Protein content of extracellular vesicles released by unstimulated washed human platelets (rows 1–167 of 335)

Platelets were isolated from fresh human blood, washed, and incubated without any agonist for the same time as a parallel activation with TRAP6, a peptide that activates the thrombin receptor PAR1. Extracellular vesicles released into the supernatant were separated by size-exclusion chromatography, and the vesicle-enriched fractions were analyzed by proteomics. This is the resting baseline for platelet-derived vesicles.

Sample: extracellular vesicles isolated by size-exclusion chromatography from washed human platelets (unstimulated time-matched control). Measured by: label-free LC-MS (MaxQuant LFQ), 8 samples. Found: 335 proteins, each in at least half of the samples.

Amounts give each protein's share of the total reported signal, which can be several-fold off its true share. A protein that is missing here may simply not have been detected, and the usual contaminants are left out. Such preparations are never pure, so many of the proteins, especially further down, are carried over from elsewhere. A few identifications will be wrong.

* Actin, cytoplasmic 2 (ACTG1): 16%
* Platelet basic protein (PPBP): 10%
* Thymosin beta-4 (TMSB4X): 9.5%
* Platelet factor 4 (PF4): 7.6%
* Actin, alpha cardiac muscle 1 (ACTC1/ACTA1/ACTA2/…): 5.2%
* Integrin alpha-IIb (ITGA2B): 2%
* 14-3-3 protein epsilon (YWHAE): 1.5%
* Integrin beta-3 (ITGB3): 1.2%
* Profilin-1 (PFN1): 1.2%
* Beta-2-microglobulin (B2M): 1.1%
* Filamin-A (FLNA): 1%
* Ras-related protein Rap-1b (RAP1B/RAP1BL): 1%
* 14-3-3 protein zeta/delta (YWHAZ): 0.99%
* Tropomyosin alpha-4 chain (TPM4): 0.99%
* Cofilin-1 (CFL1): 0.93%
* Thrombospondin-1 (THBS1): 0.91%
* Fibrinogen beta chain (FGB): 0.88%
* Fibrinogen gamma chain (FGG): 0.87%
* Peptidyl-prolyl cis-trans isomerase A (PPIA): 0.86%
* Platelet glycoprotein IX (GP9): 0.81%
* CD9 antigen (CD9): 0.81%
* Albumin (ALB): 0.78%
* Fibrinogen alpha chain (FGA): 0.73%
* Glyceraldehyde-3-phosphate dehydrogenase (GAPDH): 0.69%
* Myosin light polypeptide 6 (MYL6): 0.68%
* Myosin regulatory light chain 12B (MYL12B/MYL12A): 0.64%
* Transgelin-2 (TAGLN2): 0.62%
* C-C motif chemokine 5 (CCL5): 0.58%
* Tubulin alpha-4A chain (TUBA4A): 0.52%
* Fermitin family homolog 3 (FERMT3): 0.52%
* Calmodulin-3 (CALM3/CALM2/CALM1): 0.51%
* Tubulin beta-1 chain (TUBB1): 0.46%
* Tropomyosin alpha-3 chain (TPM3): 0.45%
* Talin-1 (TLN1): 0.45%
* Stomatin (STOM): 0.44%
* Platelet glycoprotein Ib alpha chain (GP1BA): 0.43%
* Platelet glycoprotein Ib beta chain (GP1BB): 0.4%
* Serglycin (SRGN): 0.39%
* Junctional adhesion molecule A (F11R): 0.38%
* SH3 domain-binding glutamic acid-rich-like protein 3 (SH3BGRL3): 0.38%
* Tropomyosin alpha-1 chain (TPM1): 0.37%, found in 6 of 8
* Vinculin (VCL): 0.34%
* Tubulin alpha-1B chain (TUBA1B): 0.33%
* Platelet glycoprotein 4 (CD36): 0.32%
* Fructose-bisphosphate aldolase A (ALDOA): 0.31%
* von Willebrand factor (VWF): 0.3%
* LIM and senescent cell antigen-like-containing domain protein 1 (LIMS1): 0.3%
* HLA class I histocompatibility antigen, A alpha chain (HLA-A): 0.3%
* Myosin-9 (MYH9): 0.29%
* Integrin alpha-2 (ITGA2): 0.28%
* Alpha-actinin-1 (ACTN1): 0.26%
* Coagulation factor XIII A chain (F13A1): 0.24%
* Pyruvate kinase PKM (PKM): 0.24%
* Ras-related protein Rab-1A (RAB1A): 0.24%
* Superoxide dismutase [Cu-Zn] (SOD1): 0.23%
* Gelsolin (GSN): 0.22%
* PDZ and LIM domain protein 1 (PDLIM1): 0.21%
* Pleckstrin (PLEK): 0.21%
* Integrin beta-1 (ITGB1): 0.21%
* Thioredoxin (TXN): 0.21%
* Ras suppressor protein 1 (RSU1): 0.21%
* Alpha-enolase (ENO1): 0.2%
* Zyxin (ZYX): 0.19%
* Myotrophin (MTPN): 0.19%
* Ras-related protein Rab-6B (RAB6B): 0.19%
* Caveolae-associated protein 2 (CAVIN2): 0.19%
* Polyubiquitin-C (UBC/UBB/RPS27A/…): 0.19%
* Leukocyte surface antigen CD47 (CD47): 0.18%
* Platelet endothelial cell adhesion molecule (PECAM1): 0.18%
* Ras-related protein Rab-27B (RAB27B): 0.18%
* Peroxiredoxin-6 (PRDX6): 0.17%
* Superoxide dismutase [Mn], mitochondrial (SOD2): 0.17%
* Beta-parvin (PARVB): 0.17%
* Integrin alpha-6 (ITGA6): 0.17%
* Multimerin-1 (MMRN1): 0.16%
* Myosin regulatory light polypeptide 9 (MYL9): 0.16%
* Adenylyl cyclase-associated protein 1 (CAP1): 0.16%
* Heat shock protein beta-1 (HSPB1): 0.16%
* Scaffold protein ILK (ILK): 0.16%
* Tubulin beta-4B chain (TUBB4B/TUBB4A): 0.16%
* WD repeat-containing protein 1 (WDR1): 0.15%
* 14-3-3 protein gamma (YWHAG): 0.15%
* L-lactate dehydrogenase B chain (LDHB): 0.15%
* Rho GDP-dissociation inhibitor 2 (ARHGDIB): 0.15%
* Guanine nucleotide-binding protein G(I)/G(S)/G(T) subunit beta-1 (GNB1): 0.14%
* Latent-transforming growth factor beta-binding protein 1 (LTBP1): 0.14%
* Clusterin (CLU): 0.14%
* Trem-like transcript 1 protein (TREML1): 0.14%
* Tubulin beta chain (TUBB): 0.14%
* SPARC (SPARC): 0.13%
* Calreticulin (CALR): 0.13%
* Solute carrier family 2, facilitated glucose transporter member 3 (SLC2A3/SLC2A14): 0.13%
* 14-3-3 protein beta/alpha (YWHAB): 0.13%
* Four and a half LIM domains protein 1 (FHL1): 0.12%
* 14-3-3 protein eta (YWHAH): 0.12%
* Heat shock cognate 71 kDa protein (HSPA8): 0.12%
* Transforming growth factor beta-1 proprotein (TGFB1): 0.12%
* HLA class I histocompatibility antigen, B alpha chain (HLA-B): 0.12%, found in 6 of 8
* L-lactate dehydrogenase A chain (LDHA): 0.12%
* Glutathione S-transferase P (GSTP1): 0.12%
* Immunoglobulin heavy constant mu (IGHM): 0.12%
* Coactosin-like protein (COTL1): 0.11%
* Parkinson disease protein 7 (PARK7): 0.11%
* Platelet factor 4 variant (PF4V1): 0.11%, found in 6 of 8
* Actin-related protein 2/3 complex subunit 5 (ARPC5): 0.11%
* Guanine nucleotide-binding protein G(i) subunit alpha-2 (GNAI2): 0.11%
* Immunoglobulin kappa constant (IGKC): 0.11%
* Chloride intracellular channel protein 1 (CLIC1): 0.11%
* Myosin-14 (MYH14): 0.11%, found in 5 of 8
* Ras-related C3 botulinum toxin substrate 1 (RAC1/RAC3): 0.11%
* Immunoglobulin heavy constant gamma 1 (IGHG1): 0.11%
* Triosephosphate isomerase (TPI1): 0.099%
* ADP-ribosylation factor 3 (ARF3/ARF1/ARF5): 0.098%
* Endoplasmic reticulum chaperone BiP (HSPA5): 0.096%
* Galectin-related protein (LGALSL): 0.091%
* Protein S100-A9 (S100A9): 0.091%
* Clathrin light chain A (CLTA): 0.09%
* Ras-related protein Rab-11B (RAB11B/RAB11A): 0.084%
* Reticulon-4 (RTN4): 0.083%, found in 7 of 8
* Protein S100-A4 (S100A4): 0.082%
* LIM and SH3 domain protein 1 (LASP1): 0.082%
* High affinity immunoglobulin epsilon receptor subunit gamma (FCER1G): 0.082%, found in 6 of 8
* Carbonic anhydrase 2 (CA2): 0.081%
* Cysteine and glycine-rich protein 1 (CSRP1): 0.081%, found in 7 of 8
* Actin-related protein 2/3 complex subunit 3 (ARPC3): 0.08%
* P-selectin (SELP): 0.078%
* Moesin (MSN): 0.076%
* Synaptosomal-associated protein 23 (SNAP23): 0.076%
* Proto-oncogene tyrosine-protein kinase Src (SRC): 0.076%
* Immunoglobulin lambda constant 3 (IGLC3/IGLC2/IGLC6/…): 0.073%, found in 7 of 8
* Protein S100-A8 (S100A8): 0.072%
* Platelet glycoprotein V (GP5): 0.072%
* Ras-related protein Rab-7a (RAB7A): 0.072%, found in 7 of 8
* Phosphoglycerate kinase 1 (PGK1): 0.07%
* F-actin-capping protein subunit alpha-1 (CAPZA1): 0.069%
* Prosaposin (PSAP): 0.068%
* Ras-related protein Rab-10 (RAB10): 0.067%, found in 7 of 8
* Basigin (BSG): 0.066%
* Glutathione S-transferase omega-1 (GSTO1): 0.066%
* Actin-related protein 2/3 complex subunit 4 (ARPC4): 0.065%
* Coronin-1A (CORO1A): 0.065%
* Coronin-1C (CORO1C): 0.065%
* 14-3-3 protein theta (YWHAQ): 0.063%
* Heat shock protein HSP 90-alpha (HSP90AA1): 0.063%
* Actin-related protein 3 (ACTR3): 0.062%
* Guanine nucleotide-binding protein G(I)/G(S)/G(O) subunit gamma-11 (GNG11): 0.061%, found in 4 of 8
* Adapter SH3BGRL (SH3BGRL): 0.06%, found in 7 of 8
* Guanine nucleotide-binding protein G(q) subunit alpha (GNAQ): 0.06%
* Growth factor receptor-bound protein 2 (GRB2): 0.06%
* Receptor-type tyrosine-protein phosphatase eta (PTPRJ): 0.06%
* Peroxiredoxin-1 (PRDX1): 0.06%
* Cell division control protein 42 homolog (CDC42): 0.059%, found in 7 of 8
* ATP synthase F(1) complex subunit alpha, mitochondrial (ATP5F1A): 0.059%
* 10 kDa heat shock protein, mitochondrial (HSPE1): 0.058%
* ATP synthase F(1) complex subunit beta, mitochondrial (ATP5F1B): 0.058%
* Protein disulfide-isomerase A3 (PDIA3): 0.058%
* Catalase (CAT): 0.057%
* Transforming protein RhoA (RHOA): 0.057%
* Clathrin light chain B (CLTB): 0.057%
* Fatty acid-binding protein 5 (FABP5): 0.057%
* Neutrophil defensin 3 (DEFA3/DEFA1): 0.056%, found in 4 of 8
* Purine nucleoside phosphorylase (PNP): 0.056%
* Peptidyl-prolyl cis-trans isomerase B (PPIB): 0.055%
* Hemoglobin subunit delta (HBD): 0.055%, found in 6 of 8
* Isocitrate dehydrogenase [NADP], mitochondrial (IDH2): 0.054%
* Disintegrin and metalloproteinase domain-containing protein 10 (ADAM10): 0.054%
* Src substrate cortactin (CTTN): 0.053%

Values are percentage shares of the total protein signal, not absolute amounts. The most abundant proteins are platelet signatures: the alpha-granule chemokines PPBP and PF4 and the fibrinogen receptor integrin αIIbβ3 (ITGA2B, ITGB3). The chemokine CCL5 and the GPIb-IX adhesion complex (GP1BA, GP1BB, GP9) are present at lower shares, below 1%. Cytoskeletal proteins such as actin, thymosin beta-4, profilin, filamin and tropomyosins are also prominent, alongside the tetraspanin CD9, a common vesicle marker. Fibrinogen chains and albumin may come from alpha-granule cargo or from plasma left over after washing.